**rex2 (Redox-sensing transcriptional repressor Rex 2), Enterococcus faecalis [Q82ZW4]**

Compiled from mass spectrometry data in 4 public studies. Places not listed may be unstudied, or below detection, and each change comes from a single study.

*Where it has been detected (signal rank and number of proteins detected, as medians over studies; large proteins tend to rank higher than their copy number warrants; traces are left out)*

* cultured cells: rank 960 of 1700 (2 studies, 920 to 1000)
* biofilm (Proteus mirabilis with Enterococcus faecalis): rank 2200 of 5000 (1 study)
* biofilm (Proteus mirabilis with Escherichia coli with Enterococcus faecalis): rank 2700 of 5700 (1 study)

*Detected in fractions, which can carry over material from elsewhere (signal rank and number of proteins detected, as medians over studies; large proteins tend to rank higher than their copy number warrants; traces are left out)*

* cultured cells, soluble fraction: rank 210 of 1500 (1 study)